**Sus scrofa CWC27 (CWC27 spliceosome associated cyclophilin)**

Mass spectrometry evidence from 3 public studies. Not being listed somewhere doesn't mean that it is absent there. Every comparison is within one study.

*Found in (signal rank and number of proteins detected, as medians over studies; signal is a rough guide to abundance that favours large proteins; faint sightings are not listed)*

• pancreatic ductal organoids; rank 3400 of 8300 (1 study)
• endometrium; rank 2800 of 5100 (1 study)
• lung; rank 3900 of 6100 (1 study)